**cytochrome P450, family 705, subfamily A, polypeptide 30 (At3g20940) in Arabidopsis thaliana**

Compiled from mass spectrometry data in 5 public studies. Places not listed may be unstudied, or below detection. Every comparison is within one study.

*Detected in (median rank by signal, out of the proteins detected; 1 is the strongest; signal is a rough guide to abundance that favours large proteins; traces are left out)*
• root: rank 2300 of 7600 (3 studies, 2000 to 2800)

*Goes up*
• jasmonic acid vs control medium [chromatin-enriched fraction of 5-day-old etiolated Arabidopsis thaliana Col-0 seedling shoots]: quantified only in WT JA (n=2)
• low phosphate with jasmonic acid vs control medium [chromatin-enriched fraction of 5-day-old etiolated Arabidopsis thaliana Col-0 seedling shoots]: quantified only in WT low Pi+JA (n=3)
• jasmonic acid vs control medium [chromatin-enriched fraction of 5-day-old etiolated Arabidopsis thaliana al6 mutant seedling shoots]: quantified only in al6 JA (n=3)
• nitrogen starvation vs control with nitrogen [Arabidopsis thaliana Col-0 plants]: 1.7× (n=4)